**hrpu-1 – Heterogeneous nuclear RibonucleoProtein U, Caenorhabditis elegans [B9WRU1]**

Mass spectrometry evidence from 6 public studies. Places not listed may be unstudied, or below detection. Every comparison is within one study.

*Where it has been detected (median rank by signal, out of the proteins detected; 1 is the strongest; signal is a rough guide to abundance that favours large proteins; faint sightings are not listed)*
* young adult  no. 2900 of 5200 (2 studies, 2700 to 3200)

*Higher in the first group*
* whole L1 larvae of Caenorhabditis elegans lin-52(n771) mutants; UV-B (60 mJ/cm2, 6 h) vs mock treatment: 1.6-fold (n=5)
* whole Caenorhabditis elegans worms; ufd-3 mutant vs wild type: 3.4-fold (n=3)
* whole adult C. elegans worms; daf-2(e1370) vs wild type, both at day 15 of adulthood: 20-fold (n=4)

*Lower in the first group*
* whole adult C. elegans worms; day 15 vs day 1 of adulthood, wild type: 10-fold (n=4)

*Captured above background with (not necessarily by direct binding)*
* streptavidin pull-downs of biotinylated proteins from whole Caenorhabditis elegans animals; DAF-16::TurboID pull-down in daf-2(e1370) vs control line pull-down: quantified only in DAF-16 daf-2 (n=3)